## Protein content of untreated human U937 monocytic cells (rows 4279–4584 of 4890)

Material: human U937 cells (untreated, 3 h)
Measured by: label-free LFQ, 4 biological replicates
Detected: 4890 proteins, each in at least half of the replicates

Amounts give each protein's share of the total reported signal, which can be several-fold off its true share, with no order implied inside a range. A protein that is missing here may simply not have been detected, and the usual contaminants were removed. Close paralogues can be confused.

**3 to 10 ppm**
AACS – Acetoacetyl-CoA synthetase [Q86V21]
AAMDC – Mth938 domain-containing protein [Q9H7C9]
ACTR5 – Actin-related protein 5 [Q9H9F9]
AFG2B – ATPase family gene 2 protein homolog B [Q9BVQ7]
AGAP3 – Arf-GAP with GTPase, ANK repeat and PH domain-containing protein 3 [Q96P47]
AIDA – Axin interactor, dorsalization-associated protein [Q96BJ3]
ALCAM – CD166 antigen [Q13740]
ALDH5A1 – Succinate-semialdehyde dehydrogenase, mitochondrial [P51649]
ALG1 – Chitobiosyldiphosphodolichol beta-mannosyltransferase [Q9BT22]
ALG2 – Alpha-1,3/1,6-mannosyltransferase ALG2 [Q9H553]
ALG3 – Dol-P-Man:Man(5)GlcNAc(2)-PP-Dol alpha-1,3-mannosyltransferase [Q92685]
AMFR – E3 ubiquitin-protein ligase AMFR [Q9UKV5]
ANO6 – Anoctamin-6 [Q4KMQ2]
AP1G2 – AP-1 complex subunit gamma-like 2 [O75843]
APOO – MICOS complex subunit MIC26 [Q9BUR5]
APP – Amyloid-beta precursor protein [P05067]
ARFGEF2 – Brefeldin A-inhibited guanine nucleotide-exchange protein 2 [Q9Y6D5]
ARSB – Arylsulfatase B [P15848]
ASPH – Aspartyl/asparaginyl beta-hydroxylase [Q12797]
ATG5 – Autophagy protein 5 [Q9H1Y0]
ATP11A – Phospholipid-transporting ATPase IH [P98196]
ATP6V0A2 – V-type proton ATPase 116 kDa subunit a 2 [Q9Y487]
AZI2 – 5-azacytidine-induced protein 2 [Q9H6S1]
B3GNT2 – N-acetyllactosaminide beta-1,3-N-acetylglucosaminyltransferase 2 [Q9NY97]
BCKDK – Branched-chain alpha-ketoacid dehydrogenase kinase [O14874]
BCL7C – B-cell CLL/lymphoma 7 protein family member C [Q8WUZ0]
BPHL – Serine hydrolase BPHL [Q86WA6]
BRF1 – Transcription factor IIIB 90 kDa subunit [Q92994]
C11orf98 – Uncharacterized protein C11orf98 [E9PRG8]
C1orf174 – UPF0688 protein C1orf174 [Q8IYL3]
C3orf38 – Uncharacterized protein C3orf38 [Q5JPI3]
C6orf120 – UPF0669 protein C6orf120 [Q7Z4R8]
CAMK1 – Calcium/calmodulin-dependent protein kinase type 1 [Q14012]
CAMKK2 – Calcium/calmodulin-dependent protein kinase kinase 2 [Q96RR4]
CAPN12 – Calpain-12 [Q6ZSI9]
CASP7 – Caspase-7 [P55210]
CCDC134 – Coiled-coil domain-containing protein 134 [Q9H6E4]
CCDC90B – Coiled-coil domain-containing protein 90B, mitochondrial [Q9GZT6]
CCS – Copper chaperone for superoxide dismutase [O14618]
CD37 – Leukocyte antigen CD37 [P11049]
CD70 – CD70 antigen [P32970]
CD82 – CD82 antigen [P27701]
CDCA3 – Cell division cycle-associated protein 3 [Q99618]
CDK7 – Cyclin-dependent kinase 7 [P50613]
CENPM – Centromere protein M [Q9NSP4]
CEP97 – Centrosomal protein of 97 kDa [Q8IW35]
CFL2 – Cofilin-2 [Q9Y281]
CHAC2 – Glutathione-specific gamma-glutamylcyclotransferase 2 [Q8WUX2]
CHCHD6 – MICOS complex subunit MIC25 [Q9BRQ6]
CHSY1 – Chondroitin sulfate synthase 1 [Q86X52]
CLCC1 – Chloride channel CLIC-like protein 1 [Q96S66]
CLEC2A – C-type lectin domain family 2 member A [Q6UVW9]
CNOT11 – CCR4-NOT transcription complex subunit 11 [Q9UKZ1]
CNOT4 – CCR4-NOT transcription complex subunit 4 [O95628]
CNPY4 – Protein canopy homolog 4 [Q8N129]
COA3 – Cytochrome c oxidase assembly factor 3 homolog, mitochondrial [Q9Y2R0]
COG4 – Conserved oligomeric Golgi complex subunit 4 [Q9H9E3]
COPRS – Coordinator of PRMT5 and differentiation stimulator [Q9NQ92]
CRLF3 – Cytokine receptor-like factor 3 [Q8IUI8]
CRYL1 – Lambda-crystallin homolog [Q9Y2S2]
CSTF2T – Cleavage stimulation factor subunit 2 tau variant [Q9H0L4]
CTU2 – Cytoplasmic tRNA 2-thiolation protein 2 [Q2VPK5]
CYRIA – CYFIP-related Rac1 interactor A [Q9H0Q0]
DAPK3 – Death-associated protein kinase 3 [O43293]
DDB2 – DNA damage-binding protein 2 [Q92466]
DDX28 – Probable ATP-dependent RNA helicase DDX28 [Q9NUL7]
DENND1A – DENN domain-containing protein 1A [Q8TEH3]
DENND4B – DENN domain-containing protein 4B [O75064]
DGCR8 – Microprocessor complex subunit DGCR8 [Q8WYQ5]
DGLUCY – D-glutamate cyclase, mitochondrial [Q7Z3D6]
DHRS7B – Dehydrogenase/reductase SDR family member 7B [Q6IAN0]
DLGAP4 – Disks large-associated protein 4 [Q9Y2H0]
DPH1 – 2-(3-amino-3-carboxypropyl)histidine synthase subunit 1 [Q9BZG8]
DTX3L – E3 ubiquitin-protein ligase DTX3L [Q8TDB6]
DYNLL2 – Dynein light chain 2, cytoplasmic [Q96FJ2]
DYSF – Dysferlin [O75923]
ECD – Protein ecdysoneless homolog [O95905]
ECSIT – Evolutionarily conserved signaling intermediate in Toll pathway, mitochondrial [Q9BQ95]
EDEM2 – ER degradation-enhancing alpha-mannosidase-like protein 2 [Q9BV94]
EFR3A – Protein EFR3 homolog A [Q14156]
EI24 – Etoposide-induced protein 2.4 homolog [O14681]
EMC4 – ER membrane protein complex subunit 4 [Q5J8M3]
ENDOD1 – Endonuclease domain-containing 1 protein [O94919]
EOGT – EGF domain-specific O-linked N-acetylglucosamine transferase [Q5NDL2]
EP300 – Histone acetyltransferase p300 [Q09472]
EP400 – E1A-binding protein p400 [Q96L91]
ERAL1 – GTPase Era, mitochondrial [O75616]
ERI3 – ERI1 exoribonuclease 3 [O43414]
ETFDH – Electron transfer flavoprotein-ubiquinone oxidoreductase, mitochondrial [Q16134]
ETNK1 – Ethanolamine kinase 1 [Q9HBU6]
FAM3A – Protein FAM3A [P98173]
FAM3C – Protein FAM3C [Q92520]
FAM91A1 – Protein FAM91A1 [Q658Y4]
FARS2 – Phenylalanine--tRNA ligase, mitochondrial [O95363]
FBXO4 – F-box only protein 4 [Q9UKT5]
FCGR2C – Low affinity immunoglobulin gamma Fc region receptor II-c [P31995]
FGFR1OP2 – FGFR1 oncogene partner 2 [Q9NVK5]
FNBP4 – Formin-binding protein 4 [Q8N3X1]
GALNT6 – Polypeptide N-acetylgalactosaminyltransferase 6 [Q8NCL4]
GCAT – 2-amino-3-ketobutyrate coenzyme A ligase, mitochondrial [O75600]
GCHFR – GTP cyclohydrolase 1 feedback regulatory protein [P30047]
GEMIN2 – Gem-associated protein 2 [O14893]
GEMIN7 – Gem-associated protein 7 [Q9H840]
GGA3 – ADP-ribosylation factor-binding protein GGA3 [Q9NZ52]
GGPS1 – Geranylgeranyl pyrophosphate synthase [O95749]
GLT8D1 – Glycosyltransferase 8 domain-containing protein 1 [Q68CQ7]
GOLGA5 – Golgin subfamily A member 5 [Q8TBA6]
GPAT4 – Glycerol-3-phosphate acyltransferase 4 [Q86UL3]
GPT2 – Alanine aminotransferase 2 [Q8TD30]
GRK6 – G protein-coupled receptor kinase 6 [P43250]
GTF3A – Transcription factor IIIA [Q92664]
GTSE1 – G2 and S phase-expressed protein 1 [Q9NYZ3]
GXYLT1 – Glucoside xylosyltransferase 1 [Q4G148]
HAUS5 – HAUS augmin-like complex subunit 5 [O94927]
HERC1 – Probable E3 ubiquitin-protein ligase HERC1 [Q15751]
HIF1AN – Hypoxia-inducible factor 1-alpha inhibitor [Q9NWT6]
HINT3 – Adenosine 5'-monophosphoramidase HINT3 [Q9NQE9]
HIP1R – Huntingtin-interacting protein 1-related protein [O75146]
HMG20B – SWI/SNF-related matrix-associated actin-dependent regulator of chromatin subfamily E member 1-related [Q9P0W2]
IFNGR1 – Interferon gamma receptor 1 [P15260]
IFT74 – Intraflagellar transport protein 74 homolog [Q96LB3]
ING1 – Inhibitor of growth protein 1 [Q9UK53]
INPPL1 – Phosphatidylinositol 3,4,5-trisphosphate 5-phosphatase 2 [O15357]
INTS2 – Integrator complex subunit 2 [Q9H0H0]
IQGAP3 – Ras GTPase-activating-like protein IQGAP3 [Q86VI3]
IRF8 – Interferon regulatory factor 8 [Q02556]
KDM5B – Lysine-specific demethylase 5B [Q9UGL1]
KIAA0930 – Uncharacterized protein KIAA0930 [Q6ICG6]
KLHDC4 – Kelch domain-containing protein 4 [Q8TBB5]
KRAS – GTPase KRas [P01116]
LAMTOR4 – Ragulator complex protein LAMTOR4 [Q0VGL1]
LRG1 – Leucine-rich alpha-2-glycoprotein [P02750]
LRRC20 – Leucine-rich repeat-containing protein 20 [Q8TCA0]
LST1 – Leukocyte-specific transcript 1 protein [O00453]
LYRM7 – Complex III assembly factor LYRM7 [Q5U5X0]
MAD2L1BP – MAD2L1-binding protein [Q15013]
MAFG – Transcription factor MafG [O15525]
MALSU1 – Mitochondrial assembly of ribosomal large subunit protein 1 [Q96EH3]
MAP3K4 – Mitogen-activated protein kinase kinase kinase 4 [Q9Y6R4]
MAPK1IP1L – MAPK-interacting and spindle-stabilizing protein-like [Q8NDC0]
MARCHF5 – E3 ubiquitin-protein ligase MARCHF5 [Q9NX47]
MCEE – Methylmalonyl-CoA epimerase, mitochondrial [Q96PE7]
MCRIP2 – MAPK regulated corepressor interacting protein 2 [Q9BUT9]
MED12 – Mediator of RNA polymerase II transcription subunit 12 [Q93074]
MED29 – Mediator of RNA polymerase II transcription subunit 29 [Q9NX70]
MED8 – Mediator of RNA polymerase II transcription subunit 8 [Q96G25]
MED9 – Mediator of RNA polymerase II transcription subunit 9 [Q9NWA0]
MELTF – Melanotransferrin [P08582]
MEN1 – Menin [O00255]
METTL14 – N(6)-adenosine-methyltransferase non-catalytic subunit METTL14 [Q9HCE5]
MIEN1 – Migration and invasion enhancer 1 [Q9BRT3]
MLST8 – Target of rapamycin complex subunit LST8 [Q9BVC4]
MMGT1 – ER membrane protein complex subunit 5 [Q8N4V1]
MPC2 – Mitochondrial pyruvate carrier 2 [O95563]
MPP7 – MAGUK p55 subfamily member 7 [Q5T2T1]
MRM3 – rRNA methyltransferase 3, mitochondrial [Q9HC36]
MRPL21 – Large ribosomal subunit protein bL21m [Q7Z2W9]
MRPL22 – Large ribosomal subunit protein uL22m [Q9NWU5]
MRPL28 – Large ribosomal subunit protein bL28m [Q13084]
MRPL54 – Large ribosomal subunit protein mL54 [Q6P161]
MRPS12 – Small ribosomal subunit protein uS12m [O15235]
MTERF3 – Transcription termination factor 3, mitochondrial [Q96E29]
MTFP1 – Mitochondrial fission process protein 1 [Q9UDX5]
MVP – Major vault protein [Q14764]
MYBL2 – Myb-related protein B [P10244]
MYO1C – Unconventional myosin-Ic [O00159]
NAA35 – N-alpha-acetyltransferase 35, NatC auxiliary subunit [Q5VZE5]
NCOA6 – Nuclear receptor coactivator 6 [Q14686]
NDUFA12 – NADH dehydrogenase [ubiquinone] 1 alpha subcomplex subunit 12 [Q9UI09]
NDUFAF3 – NADH dehydrogenase [ubiquinone] 1 alpha subcomplex assembly factor 3 [Q9BU61]
NDUFB9 – NADH dehydrogenase [ubiquinone] 1 beta subcomplex subunit 9 [Q9Y6M9]
NDUFS4 – NADH dehydrogenase [ubiquinone] iron-sulfur protein 4, mitochondrial [O43181]
NFATC2IP – NFATC2-interacting protein [Q8NCF5]
NFX1 – Transcriptional repressor NF-X1 [Q12986]
NME7 – Nucleoside diphosphate kinase homolog 7 [Q9Y5B8]
NMI – N-myc-interactor [Q13287]
NMNAT1 – Nicotinamide/nicotinic acid mononucleotide adenylyltransferase 1 [Q9HAN9]
NMRAL1 – NmrA-like family domain-containing protein 1 [Q9HBL8]
NOCT – Nocturnin [Q9UK39]
NQO2 – Ribosyldihydronicotinamide dehydrogenase [quinone] [P16083]
NSMCE1 – Non-structural maintenance of chromosomes element 1 homolog [Q8WV22]
NSMCE3 – Non-structural maintenance of chromosomes element 3 homolog [Q96MG7]
NUDT9 – ADP-ribose pyrophosphatase, mitochondrial [Q9BW91]
OAS3 – 2'-5'-oligoadenylate synthase 3 [Q9Y6K5]
ODF2 – Outer dense fiber protein 2 [Q5BJF6]
OIP5 – Protein Mis18-beta [O43482]
OMA1 – Metalloendopeptidase OMA1, mitochondrial [Q96E52]
OPA3 – Optic atrophy 3 protein [Q9H6K4]
ORC1 – Origin recognition complex subunit 1 [Q13415]
OXLD1 – Oxidoreductase-like domain-containing protein 1 [Q5BKU9]
PAG1 – Phosphoprotein associated with glycosphingolipid-enriched microdomains 1 [Q9NWQ8]
PAK1 – Serine/threonine-protein kinase PAK 1 [Q13153]
PCNT – Pericentrin [O95613]
PDSS2 – All trans-polyprenyl-diphosphate synthase PDSS2 [Q86YH6]
PFKFB4 – 6-phosphofructo-2-kinase/fructose-2,6-bisphosphatase 4 [Q16877]
PHACTR4 – Phosphatase and actin regulator 4 [Q8IZ21]
PHF14 – PHD finger protein 14 [O94880]
PHF23 – PHD finger protein 23 [Q9BUL5]
PITPNC1 – Cytoplasmic phosphatidylinositol transfer protein 1 [Q9UKF7]
PLD1 – Phospholipase D1 [Q13393]
PMF1 – Polyamine-modulated factor 1 [Q6P1K2]
POGK – Pogo transposable element with KRAB domain [Q9P215]
POLR2L – DNA-directed RNA polymerases I, II, and III subunit RPABC5 [P62875]
POLR3B – DNA-directed RNA polymerase III subunit RPC2 [Q9NW08]
POLR3D – DNA-directed RNA polymerase III subunit RPC4 [P05423]
POP4 – Ribonuclease P protein subunit p29 [O95707]
POP7 – Ribonuclease P protein subunit p20 [O75817]
PPIL2 – RING-type E3 ubiquitin-protein ligase PPIL2 [Q13356]
PPP1R12C – Protein phosphatase 1 regulatory subunit 12C [Q9BZL4]
PRKAR1B – cAMP-dependent protein kinase type I-beta regulatory subunit [P31321]
PRKRIP1 – PRKR-interacting protein 1 [Q9H875]
PTPRE – Receptor-type tyrosine-protein phosphatase epsilon [P23469]
PTTG1/PTTG3P – Securin [O95997]
PURA – Transcriptional activator protein Pur-alpha [Q00577]
PYCR3 – Pyrroline-5-carboxylate reductase 3 [Q53H96]
QPRT – Nicotinate-nucleotide pyrophosphorylase [carboxylating] [Q15274]
R3HDM1 – R3H domain-containing protein 1 [Q15032]
RAB31 – Ras-related protein Rab-31 [Q13636]
RABGAP1L – Rab GTPase-activating protein 1-like [Q5R372]
RABGGTA – Geranylgeranyl transferase type-2 subunit alpha [Q92696]
RANGRF – Ran guanine nucleotide release factor [Q9HD47]
RASA1 – Ras GTPase-activating protein 1 [P20936]
RBM15B – Putative RNA-binding protein 15B [Q8NDT2]
RDH13 – Retinol dehydrogenase 13 [Q8NBN7]
RELCH – RAB11-binding protein RELCH [Q9P260]
RFX1 – MHC class II regulatory factor RFX1 [P22670]
RGS18 – Regulator of G-protein signaling 18 [Q9NS28]
RHOT1 – Mitochondrial Rho GTPase 1 [Q8IXI2]
RIN3 – Ras and Rab interactor 3 [Q8TB24]
RLIG1 – RNA ligase 1 [Q8N999]
RNASEL – 2-5A-dependent ribonuclease [Q05823]
RNF123 – E3 ubiquitin-protein ligase RNF123 [Q5XPI4]
RPAP2 – Putative RNA polymerase II subunit B1 CTD phosphatase RPAP2 [Q8IXW5]
RPGR – X-linked retinitis pigmentosa GTPase regulator [Q92834]
RSBN1 – Lysine-specific demethylase 9 [Q5VWQ0]
RTN4IP1 – NAD(P)H oxidoreductase RTN4IP1, mitochondrial [Q8WWV3]
RUNX2 – Runt-related transcription factor 2 [Q13950]
RWDD1 – RWD domain-containing protein 1 [Q9H446]
RXRA – Retinoic acid receptor RXR-alpha [P19793]
SELPLG – P-selectin glycoprotein ligand 1 [Q14242]
SEMA4A – Semaphorin-4A [Q9H3S1]
SENP1 – Sentrin-specific protease 1 [Q9P0U3]
SENP3 – Sentrin-specific protease 3 [Q9H4L4]
SETMAR – Histone-lysine N-methyltransferase SETMAR [Q53H47]
SHARPIN – Sharpin [Q9H0F6]
SIRPB1 – Signal-regulatory protein beta-1 [O00241]
SLC12A9 – Solute carrier family 12 member 9 [Q9BXP2]
SLC25A32 – Solute carrier family 25 member 32 [Q9H2D1]
SLC30A1 – Proton-coupled zinc antiporter SLC30A1 [Q9Y6M5]
SLC39A14 – Metal cation symporter ZIP14 [Q15043]
SMG9 – Nonsense-mediated mRNA decay factor SMG9 [Q9H0W8]
SOWAHD – Ankyrin repeat domain-containing protein SOWAHD [A6NJG2]
SPECC1 – Cytospin-B [Q5M775]
SPINDOC – Spindlin interactor and repressor of chromatin-binding protein [Q9BUA3]
SRBD1 – S1 RNA-binding domain-containing protein 1 [Q8N5C6]
STK3 – Serine/threonine-protein kinase 3 [Q13188]
STRIP1 – Striatin-interacting protein 1 [Q5VSL9]
STX17 – Syntaxin-17 [P56962]
STX5 – Syntaxin-5 [Q13190]
STXBP5 – Syntaxin-binding protein 5 [Q5T5C0]
SUDS3 – Sin3 histone deacetylase corepressor complex component SDS3 [Q9H7L9]
TAF12 – Transcription initiation factor TFIID subunit 12 [Q16514]
TARBP2 – RISC-loading complex subunit TARBP2 [Q15633]
TCF25 – Ribosome quality control complex subunit TCF25 [Q9BQ70]
TDRKH – Tudor and KH domain-containing protein [Q9Y2W6]
THEMIS2 – Protein THEMIS2 [Q5TEJ8]
TIMM10B – Mitochondrial import inner membrane translocase subunit Tim10 B [Q9Y5J6]
TIMM17B – Mitochondrial import inner membrane translocase subunit Tim17-B [O60830]
TIMM23/TIMM23B – Mitochondrial import inner membrane translocase subunit Tim23 [O14925]
TMED8 – Protein TMED8 [Q6PL24]
TMEM11 – Transmembrane protein 11, mitochondrial [P17152]
TMEM128 – Transmembrane protein 128 [Q5BJH2]
TMEM131 – Transmembrane protein 131 [Q92545]
TMEM65 – Transmembrane protein 65 [Q6PI78]
TMEM87B – Transmembrane protein 87B [Q96K49]
TOP3A – DNA topoisomerase 3-alpha [Q13472]
TOR2A – Torsin-2A [Q5JU69]
TOR4A – Torsin-4A [Q9NXH8]
TPM1 – Tropomyosin alpha-1 chain [P09493]
TRAPPC11 – Trafficking protein particle complex subunit 11 [Q7Z392]
TREX1 – Three-prime repair exonuclease 1 [Q9NSU2]
TRIM27 – Zinc finger protein RFP [P14373]
TRNAU1AP – tRNA selenocysteine 1-associated protein 1 [Q9NX07]
TRUB2 – Pseudouridylate synthase TRUB2, mitochondrial [O95900]
TWSG1 – Twisted gastrulation protein homolog 1 [Q9GZX9]
TYROBP – TYRO protein tyrosine kinase-binding protein [O43914]
TYW1 – S-adenosyl-L-methionine-dependent tRNA 4-demethylwyosine synthase TYW1 [Q9NV66]
UBE2H – Ubiquitin-conjugating enzyme E2 H [P62256]
UBL7 – Ubiquitin-like protein 7 [Q96S82]
UBR2 – E3 ubiquitin-protein ligase UBR2 [Q8IWV8]
UQCC1 – Ubiquinol-cytochrome c reductase complex assembly factor 1 [Q9NVA1]
UQCC2 – Ubiquinol-cytochrome c reductase complex assembly factor 2 [Q9BRT2]
USF1 – Upstream stimulatory factor 1 [P22415]
UXS1 – UDP-glucuronic acid decarboxylase 1 [Q8NBZ7]
VPS13A – Intermembrane lipid transfer protein VPS13A [Q96RL7]
VRK2 – Serine/threonine-protein kinase VRK2 [Q86Y07]
VRK3 – Serine/threonine-protein kinase VRK3 [Q8IV63]
VWA8 – von Willebrand factor A domain-containing protein 8 [A3KMH1]
WASHC3 – WASH complex subunit 3 [Q9Y3C0]
WDR26 – WD repeat-containing protein 26 [Q9H7D7]
XYLB – Xylulose kinase [O75191]
YJU2 – Splicing factor YJU2 [Q9BW85]
ZBTB33 – Transcriptional regulator Kaiso [Q86T24]
ZNF280D – Zinc finger protein 280D [Q6N043]
ZNF644 – Zinc finger protein 644 [Q9H582]
ZWILCH – Protein zwilch homolog [Q9H900]